valS Valine--tRNA ligase in Bordetella pertussis

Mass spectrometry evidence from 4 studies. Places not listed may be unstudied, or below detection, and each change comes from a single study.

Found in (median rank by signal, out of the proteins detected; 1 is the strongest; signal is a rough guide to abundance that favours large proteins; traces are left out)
- cultured cells	no. 620 of 1500 (4 studies, 310 to 900)

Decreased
- Bordetella pertussis Tohama I cultured in Steiner-Scholte medium | hfq deletion vs wild type, both in iron-depleted medium | 2.1× (n=4)
- Bordetella pertussis Tohama I cultured in Steiner-Scholte medium | iron-depleted vs iron-replete medium, hfq mutant | 1.7× (n=4)
- Bordetella pertussis Tohama I bacterial cells grown in Stainer-Scholte medium | JN1 rplN 5'-UTR mutant vs wild type | 1.9× (n=3)